== Gallus gallus RPLP0 (Large ribosomal subunit protein uL10) ==

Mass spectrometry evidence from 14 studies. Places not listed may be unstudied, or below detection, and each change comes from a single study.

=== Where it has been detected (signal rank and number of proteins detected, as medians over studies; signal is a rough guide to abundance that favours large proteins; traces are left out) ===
midbrain  #76 of 5800 (1 study)
DT40 cells  #76 of 5100 (2 studies, 56 to 96)
chondrogenic micromass culture  #93 of 5900 (1 study)
upper beak epithelium  #63 of 1500 (1 study)
egg tooth  #76 of 1400 (1 study)
DF-1 cells (Gallus gallus with Infectious bursal disease virus)  #110 of 2900 (1 study)
DF-1 cells  #120 of 2800 (1 study)
brain  #190 of 6300 (1 study)
liver  #240 of 3300 (2 studies, 230 to 260)
bursa of Fabricius (Gallus gallus with Reticuloendotheliosis virus)  #470 of 5600 (1 study)
embryonic fibroblasts  #310 of 2300 (1 study)
breast muscle  #270 of 1300 (1 study)
skeletal muscle  #320 of 1000 (1 study)

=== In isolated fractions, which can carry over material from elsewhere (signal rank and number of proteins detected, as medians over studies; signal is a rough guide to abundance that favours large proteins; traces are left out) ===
DT40 cells, chromatin  #950 of 4200 (1 study)

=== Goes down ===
blood plasma of Ross 308 broiler chickens; resilient vs susceptible birds, 48 h after H7N1 HPAIV infection: quantified only in susceptible 48 h (n=2)

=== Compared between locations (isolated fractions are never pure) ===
Gallus gallus embryo cells; migrasomes (collagen) vs cell body: 1.3x higher (n=3)